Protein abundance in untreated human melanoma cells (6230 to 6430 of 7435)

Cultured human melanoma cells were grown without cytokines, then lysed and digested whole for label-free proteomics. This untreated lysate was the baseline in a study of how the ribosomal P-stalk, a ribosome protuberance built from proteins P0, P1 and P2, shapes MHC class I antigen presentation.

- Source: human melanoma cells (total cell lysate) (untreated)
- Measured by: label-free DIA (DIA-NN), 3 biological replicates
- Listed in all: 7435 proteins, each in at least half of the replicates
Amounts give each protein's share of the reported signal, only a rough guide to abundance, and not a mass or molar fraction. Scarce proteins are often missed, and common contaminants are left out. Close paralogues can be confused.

Gene	Name	Abundance (ppm)	Detected in
TRAF3	TNF receptor-associated factor 3	4.3	3/3
KPTN	KICSTOR complex protein kaptin	4.3	3/3
CD99L2	CD99 antigen-like protein 2	4.3	3/3
PDZD8	PDZ domain-containing protein 8	4.3	3/3
SMPD4	Sphingomyelin phosphodiesterase 4	4.3	3/3
POP5	Ribonuclease P/MRP protein subunit POP5	4.2	3/3
RRP7A	Ribosomal RNA-processing protein 7 homolog A	4.2	3/3
ZNF318	Zinc finger protein 318	4.2	3/3
TIPIN	TIMELESS-interacting protein	4.2	3/3
PLEKHM1	Pleckstrin homology domain-containing family M member 1	4.2	3/3
SNAPC3	snRNA-activating protein complex subunit 3	4.2	3/3
BORCS7	BLOC-1-related complex subunit 7	4.2	3/3
SLC26A6	Solute carrier family 26 member 6	4.2	3/3
PTRH1	Peptidyl-tRNA hydrolase	4.2	3/3
GAB2	GRB2-associated-binding protein 2	4.2	3/3
NDUFAF5	Arginine-hydroxylase NDUFAF5, mitochondrial	4.2	2/3
PRR12	Proline-rich protein 12	4.2	3/3
PABIR1	PPP2R1A-PPP2R2A-interacting phosphatase regulator 1	4.2	3/3
SLC25A24	Mitochondrial adenyl nucleotide antiporter SLC25A24	4.2	3/3
NT5C	5'(3')-deoxyribonucleotidase, cytosolic type	4.2	3/3
VRK2	Serine/threonine-protein kinase VRK2	4.2	3/3
CCNT2	Cyclin-T2	4.2	3/3
OCIAD2	OCIA domain-containing protein 2	4.2	3/3
KIF14	Kinesin-like protein KIF14	4.2	3/3
DHRS7B	Dehydrogenase/reductase SDR family member 7B	4.2	3/3
TLNRD1	Talin rod domain-containing protein 1	4.2	3/3
RAD54B	DNA repair and recombination protein RAD54B	4.2	3/3
FBRS	Probable fibrosin-1	4.2	3/3
POLI	DNA polymerase iota	4.2	3/3
SLC19A1	Reduced folate transporter	4.2	3/3
ALKBH1	Nucleic acid dioxygenase ALKBH1	4.2	3/3
EPHA3	Ephrin type-A receptor 3	4.2	3/3
POLG	DNA polymerase subunit gamma-1	4.1	3/3
ECE1	Endothelin-converting enzyme 1	4.1	3/3
SFXN3	Sideroflexin-3	4.1	2/3
TAOK2	Serine/threonine-protein kinase TAO2	4.1	3/3
DSP	Desmoplakin	4.1	3/3
KCTD9	BTB/POZ domain-containing protein KCTD9	4.1	3/3
ATXN7	Ataxin-7	4.1	3/3
NRDE2	Nuclear exosome regulator NRDE2	4.1	3/3
OLFML2A	Olfactomedin-like protein 2A	4.1	3/3
HOMER3	Homer protein homolog 3	4.1	3/3
ANO10	Anoctamin-10	4.1	3/3
ZFP64	Zinc finger protein 64	4.1	3/3
USP54	Ubiquitin carboxyl-terminal hydrolase 54	4.1	3/3
PLD1	Phospholipase D1	4.1	3/3
SIDT2	SID1 transmembrane family member 2	4.1	3/3
MAN1B1	Endoplasmic reticulum mannosyl-oligosaccharide 1,2-alpha-mannosidase	4.1	3/3
CRACD	Capping protein-inhibiting regulator of actin dynamics	4.1	3/3
ANK3	Ankyrin-3	4.1	3/3
SNUPN	Snurportin-1	4.1	3/3
TIMM9	Mitochondrial import inner membrane translocase subunit Tim9	4.1	2/3
CTAG1A	Cancer/testis antigen 1	4.1	3/3
C1orf174	UPF0688 protein C1orf174	4	3/3
SETD2	Histone-lysine N-methyltransferase SETD2	4	3/3
RNF11	RING finger protein 11	4	2/3
ZDHHC8	Palmitoyltransferase ZDHHC8	4	3/3
ANTXR1	Anthrax toxin receptor 1	4	3/3
PSEN2	Presenilin-2	4	3/3
LAMTOR4	Ragulator complex protein LAMTOR4	4	3/3
ZNF407	Zinc finger protein 407	4	3/3
CERS5	Ceramide synthase 5	4	2/3
CYGB	Cytoglobin	4	3/3
BRD7	Bromodomain-containing protein 7	4	3/3
MOB3A	MOB kinase activator 3A	4	3/3
TM9SF1	Transmembrane 9 superfamily member 1	4	3/3
ITPKC	Inositol-trisphosphate 3-kinase C	4	3/3
GAN	Gigaxonin	4	3/3
KBTBD7	Kelch repeat and BTB domain-containing protein 7	4	3/3
TAF12	Transcription initiation factor TFIID subunit 12	4	3/3
CFAP410	Cilia- and flagella-associated protein 410	4	3/3
PLEKHG3	Pleckstrin homology domain-containing family G member 3	4	3/3
MRM2	rRNA methyltransferase 2, mitochondrial	4	3/3
B4GALT3	Beta-1,4-galactosyltransferase 3	4	3/3
DFFB	DNA fragmentation factor subunit beta	4	3/3
ALG2	Alpha-1,3/1,6-mannosyltransferase ALG2	4	3/3
HMGXB3	HMG domain-containing protein 3	4	3/3
DGLUCY	D-glutamate cyclase, mitochondrial	4	3/3
IGSF11	Immunoglobulin superfamily member 11	4	3/3
C2CD2L	Phospholipid transfer protein C2CD2L	3.9	3/3
SORL1	Sortilin-related receptor	3.9	3/3
SNAPC1	snRNA-activating protein complex subunit 1	3.9	3/3
BANP	Protein BANP	3.9	3/3
RSPRY1	RING finger and SPRY domain-containing protein 1	3.9	3/3
PKP4	Plakophilin-4	3.9	3/3
NDUFAF4	NADH dehydrogenase [ubiquinone] 1 alpha subcomplex assembly factor 4	3.9	3/3
RRAS2	Ras-related protein R-Ras2	3.9	3/3
ZNF446	Zinc finger protein 446	3.9	3/3
IQSEC1	IQ motif and SEC7 domain-containing protein 1	3.9	3/3
FBXL3	F-box/LRR-repeat protein 3	3.9	3/3
CNTN1	Contactin-1	3.9	3/3
RBM34	RNA-binding protein 34	3.9	3/3
ATF6	Cyclic AMP-dependent transcription factor ATF-6 alpha	3.9	3/3
TRIT1	tRNA dimethylallyltransferase	3.9	3/3
FKBPL	FK506-binding protein-like	3.9	3/3
MRPS26	Small ribosomal subunit protein mS26	3.9	3/3
BRD9	Bromodomain-containing protein 9	3.9	3/3
NDUFS4	NADH dehydrogenase [ubiquinone] iron-sulfur protein 4, mitochondrial	3.9	3/3
ALG9	Alpha-1,2-mannosyltransferase ALG9	3.9	3/3
TRIM26	Tripartite motif-containing protein 26	3.9	3/3
SPTY2D1	Protein SPT2 homolog	3.9	3/3
ZNF106	Zinc finger protein 106	3.9	3/3
SNAPC4	snRNA-activating protein complex subunit 4	3.9	3/3
CIAO3	Cytosolic iron-sulfur assembly component 3	3.9	3/3
MND1	Meiotic nuclear division protein 1 homolog	3.9	3/3
G6PC3	Glucose-6-phosphatase 3	3.8	3/3
ARL6IP4	ADP-ribosylation factor-like protein 6-interacting protein 4	3.8	3/3
ATP8A1	Phospholipid-transporting ATPase IA	3.8	3/3
ATP11C	Phospholipid-transporting ATPase IG	3.8	3/3
PPTC7	Protein phosphatase PTC7 homolog	3.8	3/3
MIB1	E3 ubiquitin-protein ligase MIB1	3.8	3/3
SESN2	Sestrin-2	3.8	3/3
CREBBP	CREB-binding protein	3.8	3/3
GIGYF1	GRB10-interacting GYF protein 1	3.8	3/3
PIK3CD	Phosphatidylinositol 4,5-bisphosphate 3-kinase catalytic subunit delta isoform	3.8	3/3
KANSL1	KAT8 regulatory NSL complex subunit 1	3.8	3/3
ELL	RNA polymerase II elongation factor ELL	3.8	3/3
RNF141	RING finger protein 141	3.8	3/3
PAX3	Paired box protein Pax-3	3.8	3/3
PCDHB2	Protocadherin beta-2	3.8	3/3
RNPC3	RNA-binding region-containing protein 3	3.8	3/3
PUSL1	tRNA pseudouridine synthase-like 1	3.8	2/3
PHF19	PHD finger protein 19	3.8	3/3
ORMDL2	ORM1-like protein 2	3.8	2/3
CDK18	Cyclin-dependent kinase 18	3.8	3/3
NCOA5	Nuclear receptor coactivator 5	3.8	2/3
IQSEC2	IQ motif and SEC7 domain-containing protein 2	3.8	3/3
CHIC2	Cysteine-rich hydrophobic domain-containing protein 2	3.8	2/3
FLVCR1	Choline/ethanolamine transporter FLVCR1	3.8	2/3
APOBEC3B	DNA dC->dU-editing enzyme APOBEC-3B	3.8	3/3
CBLB	E3 ubiquitin-protein ligase CBL-B	3.8	2/3
SMC6	Structural maintenance of chromosomes protein 6	3.8	3/3
ATP13A3	Polyamine-transporting ATPase 13A3	3.8	3/3
SERPING1	Plasma protease C1 inhibitor	3.8	2/3
CROCC	Rootletin	3.8	3/3
PEAK1	Inactive tyrosine-protein kinase PEAK1	3.8	3/3
LIMD2	LIM domain-containing protein 2	3.8	3/3
RELB	Transcription factor RelB	3.8	3/3
GDPD1	Lysophospholipase D GDPD1	3.8	2/3
HAUS1	HAUS augmin-like complex subunit 1	3.8	2/3
ARL15	ADP-ribosylation factor-like protein 15	3.8	3/3
KDM8	Bifunctional peptidase and arginyl-hydroxylase JMJD5	3.7	3/3
ZNF195	Zinc finger protein 195	3.7	3/3
UBE3B	Ubiquitin-protein ligase E3B	3.7	3/3
MRPL35	Large ribosomal subunit protein bL35m	3.7	2/3
TPBG	Trophoblast glycoprotein	3.7	3/3
YME1L1	ATP-dependent zinc metalloprotease YME1L1	3.7	3/3
NSMCE4A	Non-structural maintenance of chromosomes element 4 homolog A	3.7	3/3
AKAP7	A-kinase anchor protein 7 isoform gamma	3.7	3/3
UXS1	UDP-glucuronic acid decarboxylase 1	3.7	2/3
IKBIP	Inhibitor of nuclear factor kappa-B kinase-interacting protein	3.7	3/3
RBM19	Probable RNA-binding protein 19	3.7	3/3
PAPOLG	Poly(A) polymerase gamma	3.7	3/3
UMAD1	UBAP1-MVB12-associated (UMA)-domain containing protein 1	3.7	3/3
ANKRD39	Ankyrin repeat domain-containing protein 39	3.7	3/3
HFE	Hereditary hemochromatosis protein	3.7	3/3
ZNF552	Zinc finger protein 552	3.7	3/3
BTN2A1	Butyrophilin subfamily 2 member A1	3.7	3/3
OTUD5	OTU domain-containing protein 5	3.7	3/3
CEP250	Centrosome-associated protein CEP250	3.7	3/3
L1RE1	LINE-1 retrotransposable element ORF1 protein	3.7	3/3
BLM	RecQ-like DNA helicase BLM	3.7	3/3
SEMA6A	Semaphorin-6A	3.7	3/3
NIPA1	Magnesium transporter NIPA1	3.7	3/3
ALG6	Dolichyl pyrophosphate Man9GlcNAc2 alpha-1,3-glucosyltransferase	3.7	3/3
EXT2	Exostosin-2	3.7	2/3
EDEM2	ER degradation-enhancing alpha-mannosidase-like protein 2	3.7	3/3
KRIT1	Krev interaction trapped protein 1	3.7	3/3
AURKB	Aurora kinase B	3.7	3/3
WDR75	WD repeat-containing protein 75	3.7	3/3
MRTFB	Myocardin-related transcription factor B	3.7	3/3
ZCRB1	Zinc finger CCHC-type and RNA-binding motif-containing protein 1	3.7	3/3
SENP6	Sentrin-specific protease 6	3.7	3/3
CAMKK2	Calcium/calmodulin-dependent protein kinase kinase 2	3.7	3/3
NDUFA13	NADH dehydrogenase [ubiquinone] 1 alpha subcomplex subunit 13	3.7	3/3
UQCRB	Cytochrome b-c1 complex subunit 7	3.6	3/3
SLC25A6	ADP/ATP translocase 3	3.6	2/3
ADGRL2	Adhesion G protein-coupled receptor L2	3.6	3/3
PTDSS1	Phosphatidylserine synthase 1	3.6	3/3
SOWAHC	Ankyrin repeat domain-containing protein SOWAHC	3.6	3/3
CAMK2G	Calcium/calmodulin-dependent protein kinase type II subunit gamma	3.6	3/3
CLCN6	H(+)/Cl(-) exchange transporter 6	3.6	3/3
VPS13B	Intermembrane lipid transfer protein VPS13B	3.6	3/3
NDUFB10	NADH dehydrogenase [ubiquinone] 1 beta subcomplex subunit 10	3.6	3/3
USP33	Ubiquitin carboxyl-terminal hydrolase 33	3.6	3/3
RHOB	Rho-related GTP-binding protein RhoB	3.6	3/3
CUL9	Cullin-9	3.6	3/3
CNOT8	CCR4-NOT transcription complex subunit 8	3.6	3/3
HAUS8	HAUS augmin-like complex subunit 8	3.6	3/3
CELSR2	Cadherin EGF LAG seven-pass G-type receptor 2	3.6	3/3
ACSS3	Acyl-CoA synthetase short-chain family member 3, mitochondrial	3.6	3/3
NUDT19	Acyl-coenzyme A diphosphatase NUDT19	3.6	3/3
ADAM23	Disintegrin and metalloproteinase domain-containing protein 23	3.6	2/3
MTRF1	Peptide chain release factor 1, mitochondrial	3.6	3/3
ERCC6	DNA excision repair protein ERCC-6	3.6	3/3
KIT	Mast/stem cell growth factor receptor Kit	3.6	2/3
APPBP2	Amyloid protein-binding protein 2	3.6	3/3
TRPM6	Transient receptor potential cation channel subfamily M member 6	3.6	3/3
KAT14	Cysteine-rich protein 2-binding protein	3.6	3/3
MRPL20	Large ribosomal subunit protein bL20m	3.6	3/3
DPH7	Diphthine methyltransferase	3.6	3/3